Protein abundance in human OVCAR8 high-grade serous ovarian cancer cells treated with DMSO vehicle [1-251 of 2262]

OVCAR8 is a human cell line from high-grade serous ovarian carcinoma, derived from a patient after high-dose carboplatin and often treated as moderately chemoresistant. Here the cells were cultured with DMSO alone for 48 hours, as the vehicle control for a UCHL1 inhibitor experiment, and whole-cell lysates were profiled.

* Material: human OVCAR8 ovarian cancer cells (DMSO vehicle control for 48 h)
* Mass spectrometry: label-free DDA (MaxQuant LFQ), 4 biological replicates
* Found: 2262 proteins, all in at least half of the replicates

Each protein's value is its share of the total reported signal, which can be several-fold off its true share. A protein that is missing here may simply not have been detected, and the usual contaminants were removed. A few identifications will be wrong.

| Gene name | Protein | Share (%) |
| --- | --- | --- |
| ACTG1 | Actin, cytoplasmic 2 | 5.4 |
| H4C1 | Histone H4 | 2.2 |
| EEF1A1/EEF1A1P5 | Elongation factor 1-alpha 1 | 2.1 |
| ACTC1/ACTA2/ACTA1/… | Actin, alpha cardiac muscle 1 | 2 |
| H2BC13/H2BC14/H2BC15/… | Histone H2B type 1-L | 1.9 |
| H2AC20/H2AC18 | Histone H2A type 2-C | 1.7 |
| GAPDH | Glyceraldehyde-3-phosphate dehydrogenase | 1.5 |
| TUBA1B | Tubulin alpha-1B chain | 1.3 |
| RPS27A/UBC/UBA52 | Ubiquitin-ribosomal protein eS31 fusion protein | 1.3 |
| HSP90AA1 | Heat shock protein HSP 90-alpha | 1.2 |
| TUBB | Tubulin beta chain | 1.2 |
| PPIA | Peptidyl-prolyl cis-trans isomerase A | 1.1 |
| TUBB4B | Tubulin beta-4B chain | 1 |
| VIM | Vimentin | 0.87 |
| NPM1 | Nucleophosmin | 0.82 |
| H3-3A | Histone H3.3 | 0.82 |
| ENO1 | Alpha-enolase | 0.8 |
| HSPA8 | Heat shock cognate 71 kDa protein | 0.77 |
| PFN1 | Profilin-1 | 0.76 |
| ANXA2/ANXA2P2 | Annexin A2 | 0.75 |
| CFL1 | Cofilin-1 | 0.74 |
| YWHAZ | 14-3-3 protein zeta/delta | 0.65 |
| NME2 | Nucleoside diphosphate kinase B | 0.58 |
| YWHAE | 14-3-3 protein epsilon | 0.55 |
| HSP90AB1 | Heat shock protein HSP 90-beta | 0.53 |
| TPI1 | Triosephosphate isomerase | 0.48 |
| HSPB1 | Heat shock protein beta-1 | 0.46 |
| LGALS1 | Galectin-1 | 0.45 |
| KRT18 | Keratin, type I cytoskeletal 18 | 0.44 |
| HSPD1 | 60 kDa heat shock protein, mitochondrial | 0.43 |
| PKM | Pyruvate kinase PKM | 0.43 |
| LDHB | L-lactate dehydrogenase B chain | 0.41 |
| PRDX1 | Peroxiredoxin-1 | 0.35 |
| LDHA | L-lactate dehydrogenase A chain | 0.34 |
| ALDOA | Fructose-bisphosphate aldolase A | 0.34 |
| PGAM1 | Phosphoglycerate mutase 1 | 0.33 |
| GSTP1 | Glutathione S-transferase P | 0.33 |
| ANXA5 | Annexin A5 | 0.32 |
| ACTN1 | Alpha-actinin-1 | 0.31 |
| HSPA1B/HSPA1A | Heat shock 70 kDa protein 1B | 0.31 |
| ANXA1 | Annexin A1 | 0.31 |
| KRT8 | Keratin, type II cytoskeletal 8 | 0.3 |
| EEF1D | Elongation factor 1-delta | 0.28 |
| HMGA1 | High mobility group protein HMG-I/HMG-Y | 0.28 |
| H1-4 | Histone H1.4 | 0.27 |
| UCHL1 | Ubiquitin carboxyl-terminal hydrolase isozyme L1 | 0.27 |
| TPM3 | Tropomyosin alpha-3 chain | 0.27 |
| HNRNPA1/HNRNPA1L2 | Heterogeneous nuclear ribonucleoprotein A1 | 0.27 |
| EEF1G | Elongation factor 1-gamma | 0.27 |
| SUMO2/SUMO4/SUMO3 | Small ubiquitin-related modifier 2 | 0.25 |
| PGK1 | Phosphoglycerate kinase 1 | 0.25 |
| HNRNPA2B1 | Heterogeneous nuclear ribonucleoproteins A2/B1 | 0.25 |
| RAN | GTP-binding nuclear protein Ran | 0.25 |
| CLIC1 | Chloride intracellular channel protein 1 | 0.25 |
| CEP55 | Centrosomal protein of 55 kDa | 0.24 |
| NUP205 | Nuclear pore complex protein Nup205 | 0.22 |
| H2BC21/H2BC3/H2BC17/… | Histone H2B type 2-E | 0.22 |
| HNRNPD | Heterogeneous nuclear ribonucleoprotein D0 | 0.22 |
| TAGLN2 | Transgelin-2 | 0.21 |
| H2AZ2/H2AZ1 | Histone H2A.V | 0.21 |
| TUBA1C | Tubulin alpha-1C chain | 0.21 |
| RPSA | Small ribosomal subunit protein uS2 | 0.21 |
| HNRNPK | Heterogeneous nuclear ribonucleoprotein K | 0.21 |
| RPL7 | Large ribosomal subunit protein uL30 | 0.2 |
| CALR | Calreticulin | 0.2 |
| HSPA5 | Endoplasmic reticulum chaperone BiP | 0.2 |
| IPO5 | Importin-5 | 0.19 |
| YWHAQ | 14-3-3 protein theta | 0.19 |
| EEF2 | Elongation factor 2 | 0.19 |
| EIF4A1 | Eukaryotic initiation factor 4A-I | 0.19 |
| HSP90B1 | Endoplasmin | 0.19 |
| RPL11 | Large ribosomal subunit protein uL5 | 0.19 |
| RPL18 | Large ribosomal subunit protein eL18 | 0.18 |
| RAB6A | Ras-related protein Rab-6A | 0.18 |
| RPL22 | Large ribosomal subunit protein eL22 | 0.18 |
| EZR | Ezrin | 0.17 |
| TPT1 | Translationally-controlled tumor protein | 0.16 |
| H1-2 | Histone H1.2 | 0.16 |
| PA2G4 | Proliferation-associated protein 2G4 | 0.16 |
| RPL23 | Large ribosomal subunit protein uL14 | 0.16 |
| VDAC1 | Non-selective voltage-gated ion channel VDAC1 | 0.16 |
| H1-5 | Histone H1.5 | 0.16 |
| SLC25A3 | Solute carrier family 25 member 3 | 0.16 |
| TUBB2B | Tubulin beta-2B chain | 0.16 |
| TMEM14C | Transmembrane protein 14C | 0.16 |
| AHNAK | Neuroblast differentiation-associated protein AHNAK | 0.16 |
| SERPINH1 | Serpin H1 | 0.16 |
| YWHAB | 14-3-3 protein beta/alpha | 0.16 |
| STMN1 | Stathmin | 0.16 |
| KPNB1 | Importin subunit beta-1 | 0.15 |
| PRDX3 | Thioredoxin-dependent peroxide reductase, mitochondrial | 0.15 |
| TUBB6 | Tubulin beta-6 chain | 0.15 |
| HNRNPU | Heterogeneous nuclear ribonucleoprotein U | 0.15 |
| PCBP1 | Poly(rC)-binding protein 1 | 0.15 |
| NAP1L1 | Nucleosome assembly protein 1-like 1 | 0.15 |
| RPL23A | Large ribosomal subunit protein uL23 | 0.15 |
| VDAC2 | Non-selective voltage-gated ion channel VDAC2 | 0.15 |
| RACK1 | Small ribosomal subunit protein RACK1 | 0.15 |
| H2AC6/H2AC25/H2AC4 | Histone H2A type 1-C | 0.15 |
| MIF | Macrophage migration inhibitory factor | 0.15 |
| RAB1A | Ras-related protein Rab-1A | 0.15 |
| ACTN4 | Alpha-actinin-4 | 0.15 |
| YBX1 | Y-box-binding protein 1 | 0.15 |
| PCBP2 | Poly(rC)-binding protein 2 | 0.15 |
| FLNB | Filamin-B | 0.14 |
| TXN | Thioredoxin | 0.14 |
| HNRNPC | Heterogeneous nuclear ribonucleoproteins C1/C2 | 0.14 |
| PEBP1 | Phosphatidylethanolamine-binding protein 1 | 0.14 |
| PPIB | Peptidyl-prolyl cis-trans isomerase B | 0.14 |
| RPLP0/RPLP0P6 | Large ribosomal subunit protein uL10 | 0.14 |
| HSPA9 | Stress-70 protein, mitochondrial | 0.14 |
| TBCA | Tubulin-specific chaperone A | 0.14 |
| RPL7A | Large ribosomal subunit protein eL8 | 0.14 |
| SFPQ | Splicing factor, proline- and glutamine-rich | 0.14 |
| HMGB1 | High mobility group protein B1 | 0.14 |
| ATP5F1B | ATP synthase F(1) complex subunit beta, mitochondrial | 0.13 |
| AKR1B1 | Aldo-keto reductase family 1 member B1 | 0.13 |
| TKT | Transketolase | 0.13 |
| RPL5 | Large ribosomal subunit protein uL18 | 0.13 |
| FUS | RNA-binding protein FUS | 0.13 |
| PPA1 | Inorganic pyrophosphatase | 0.13 |
| NCL | Nucleolin | 0.13 |
| MYH9 | Myosin-9 | 0.12 |
| RPL24 | Large ribosomal subunit protein eL24 | 0.12 |
| RPS8 | Small ribosomal subunit protein eS8 | 0.12 |
| SYNCRIP | Heterogeneous nuclear ribonucleoprotein Q | 0.12 |
| NONO | Non-POU domain-containing octamer-binding protein | 0.12 |
| RPS3A | Small ribosomal subunit protein eS1 | 0.12 |
| RPS13 | Small ribosomal subunit protein uS15 | 0.12 |
| NACA | Nascent polypeptide-associated complex subunit alpha | 0.12 |
| ALDOC | Fructose-bisphosphate aldolase C | 0.12 |
| RPL21 | Large ribosomal subunit protein eL21 | 0.12 |
| HSPE1 | 10 kDa heat shock protein, mitochondrial | 0.12 |
| HNRNPH1 | Heterogeneous nuclear ribonucleoprotein H | 0.12 |
| RPS16 | Small ribosomal subunit protein uS9 | 0.12 |
| EIF4H | Eukaryotic translation initiation factor 4H | 0.12 |
| GDI2 | Rab GDP dissociation inhibitor beta | 0.12 |
| RPS24 | Small ribosomal subunit protein eS24 | 0.12 |
| CAPNS1 | Calpain small subunit 1 | 0.12 |
| RPL29 | Large ribosomal subunit protein eL29 | 0.12 |
| SOD1 | Superoxide dismutase [Cu-Zn] | 0.11 |
| EIF5A/EIF5AL1 | Eukaryotic translation initiation factor 5A-1 | 0.11 |
| FABP5 | Fatty acid-binding protein 5 | 0.11 |
| STIP1 | Stress-induced-phosphoprotein 1 | 0.11 |
| PCNA | Proliferating cell nuclear antigen | 0.11 |
| LMNA | Prelamin-A/C | 0.11 |
| FKBP1A | Peptidyl-prolyl cis-trans isomerase FKBP1A | 0.11 |
| VDAC3 | Non-selective voltage-gated ion channel VDAC3 | 0.11 |
| RPS18 | Small ribosomal subunit protein uS13 | 0.11 |
| RPL13 | Large ribosomal subunit protein eL13 | 0.11 |
| SNRPD1 | Small nuclear ribonucleoprotein Sm D1 | 0.11 |
| RPS15 | Small ribosomal subunit protein uS19 | 0.11 |
| RPL12 | Large ribosomal subunit protein uL11 | 0.11 |
| RPL14 | Large ribosomal subunit protein eL14 | 0.11 |
| RPL4 | Large ribosomal subunit protein uL4 | 0.11 |
| SRSF3 | Serine/arginine-rich splicing factor 3 | 0.11 |
| PARK7 | Parkinson disease protein 7 | 0.11 |
| PTBP1 | Polypyrimidine tract-binding protein 1 | 0.11 |
| PSMA5 | Proteasome subunit alpha type-5 | 0.11 |
| HNRNPM | Heterogeneous nuclear ribonucleoprotein M | 0.1 |
| FLNA | Filamin-A | 0.1 |
| CHORDC1 | Cysteine and histidine-rich domain-containing protein 1 | 0.1 |
| RPL30 | Large ribosomal subunit protein eL30 | 0.1 |
| CLIC4 | Chloride intracellular channel protein 4 | 0.1 |
| RPL27A | Large ribosomal subunit protein uL15 | 0.1 |
| PABPC1 | Polyadenylate-binding protein 1 | 0.1 |
| PTGES3 | Prostaglandin E synthase 3 | 0.1 |
| KHSRP | Far upstream element-binding protein 2 | 0.1 |
| CNN3 | Calponin-3 | 0.1 |
| RPS3 | Small ribosomal subunit protein uS3 | 0.1 |
| SFN | 14-3-3 protein sigma | 0.1 |
| CCT3 | T-complex protein 1 subunit gamma | 0.1 |
| VCL | Vinculin | 0.1 |
| PDIA3 | Protein disulfide-isomerase A3 | 0.1 |
| RPS2 | Small ribosomal subunit protein uS5 | 0.1 |
| ARF1/ARF3 | ADP-ribosylation factor 1 | 0.099 |
| RPS17 | Small ribosomal subunit protein eS17 | 0.099 |
| RPS4X | Small ribosomal subunit protein eS4, X isoform | 0.099 |
| PPP2R1A | Serine/threonine-protein phosphatase 2A 65 kDa regulatory subunit A alpha isoform | 0.098 |
| YWHAG | 14-3-3 protein gamma | 0.097 |
| ST13/ST13P5/ST13P4 | Hsc70-interacting protein | 0.096 |
| RPS9 | Small ribosomal subunit protein uS4 | 0.095 |
| DDX17 | Probable ATP-dependent RNA helicase DDX17 | 0.095 |
| ENO2 | Gamma-enolase | 0.094 |
| PHGDH | D-3-phosphoglycerate dehydrogenase | 0.094 |
| RPL19 | Large ribosomal subunit protein eL19 | 0.094 |
| CANX | Calnexin | 0.093 |
| ERP29 | Endoplasmic reticulum resident protein 29 | 0.092 |
| FSCN1 | Fascin | 0.092 |
| RPS7 | Small ribosomal subunit protein eS7 | 0.092 |
| RPS12 | Small ribosomal subunit protein eS12 | 0.091 |
| RPS27 | Small ribosomal subunit protein eS27 | 0.091 |
| AHCY | Adenosylhomocysteinase | 0.091 |
| PAICS | Bifunctional phosphoribosylaminoimidazole carboxylase/phosphoribosylaminoimidazole succinocarboxamide synthetase | 0.091 |
| CACYBP | Calcyclin-binding protein | 0.091 |
| RPL8 | Large ribosomal subunit protein uL2 | 0.091 |
| HNRNPL | Heterogeneous nuclear ribonucleoprotein L | 0.09 |
| HNRNPF | Heterogeneous nuclear ribonucleoprotein F | 0.09 |
| CLTC | Clathrin heavy chain 1 | 0.089 |
| RPL6 | Large ribosomal subunit protein eL6 | 0.089 |
| RPL27 | Large ribosomal subunit protein eL27 | 0.089 |
| P4HB | Protein disulfide-isomerase | 0.088 |
| RPS20 | Small ribosomal subunit protein uS10 | 0.088 |
| RPL15 | Large ribosomal subunit protein eL15 | 0.088 |
| PRDX6 | Peroxiredoxin-6 | 0.088 |
| CS | Citrate synthase, mitochondrial | 0.088 |
| RPS25 | Small ribosomal subunit protein eS25 | 0.087 |
| RPL9 | Large ribosomal subunit protein uL6 | 0.087 |
| MATR3 | Matrin-3 | 0.087 |
| PDIA6 | Protein disulfide-isomerase A6 | 0.087 |
| FAM114A2 | Protein FAM114A2 | 0.085 |
| RBMX | RNA-binding motif protein, X chromosome | 0.085 |
| SNRPD3 | Small nuclear ribonucleoprotein Sm D3 | 0.085 |
| SLC25A5 | ADP/ATP translocase 2 | 0.084 |
| GLRX3 | Glutaredoxin-3 | 0.084 |
| HNRNPAB | Heterogeneous nuclear ribonucleoprotein A/B | 0.083 |
| VAT1 | Synaptic vesicle membrane protein VAT-1 homolog | 0.082 |
| BSG | Basigin | 0.082 |
| RPL10 | Large ribosomal subunit protein uL16 | 0.082 |
| GNAI2 | Guanine nucleotide-binding protein G(i) subunit alpha-2 | 0.082 |
| CCT2 | T-complex protein 1 subunit beta | 0.082 |
| YWHAH | 14-3-3 protein eta | 0.081 |
| SRSF2 | Serine/arginine-rich splicing factor 2 | 0.081 |
| IMPDH2 | Inosine-5'-monophosphate dehydrogenase 2 | 0.081 |
| MYL6 | Myosin light polypeptide 6 | 0.08 |
| CUL2 | Cullin-2 | 0.078 |
| SNRPF | Small nuclear ribonucleoprotein F | 0.078 |
| RAD23B | UV excision repair protein RAD23 homolog B | 0.078 |
| TRIM28 | Transcription intermediary factor 1-beta | 0.077 |
| KRT7 | Keratin, type II cytoskeletal 7 | 0.076 |
| SFXN1 | Sideroflexin-1 | 0.076 |
| GANAB | Neutral alpha-glucosidase AB | 0.076 |
| AKR1A1 | Aldo-keto reductase family 1 member A1 | 0.076 |
| MDH1 | Malate dehydrogenase, cytoplasmic | 0.075 |
| CBX3 | Chromobox protein homolog 3 | 0.075 |
| DBN1 | Drebrin | 0.075 |
| VCP | Transitional endoplasmic reticulum ATPase | 0.075 |
| DDX39B | Spliceosome RNA helicase DDX39B | 0.075 |
| APEX1 | DNA repair nuclease/redox regulator APEX1 | 0.075 |
| NUDC | Nuclear migration protein nudC | 0.074 |
| CKAP4 | Cytoskeleton-associated protein 4 | 0.073 |
| CAPZA1 | F-actin-capping protein subunit alpha-1 | 0.073 |
| CCT8 | T-complex protein 1 subunit theta | 0.073 |
| RPL10A | Large ribosomal subunit protein uL1 | 0.073 |
| BASP1 | Brain acid soluble protein 1 | 0.073 |
| ILF3 | Interleukin enhancer-binding factor 3 | 0.072 |
| XRCC6 | X-ray repair cross-complementing protein 6 | 0.072 |
| ATP5F1A | ATP synthase F(1) complex subunit alpha, mitochondrial | 0.072 |
| RPS15A | Small ribosomal subunit protein uS8 | 0.072 |
| RPS11 | Small ribosomal subunit protein uS17 | 0.072 |
| PTMA | Prothymosin alpha | 0.071 |

Cytoskeletal actin, tubulins, histones, translation elongation factors, chaperones and glycolytic enzymes make up the top of the list, as expected for a cultured cell line. Vimentin ranks above the simple-epithelial keratins 8 and 18. The deubiquitinase UCHL1, the target of the inhibitor used in the wider study, is among the more abundant proteins in these cells.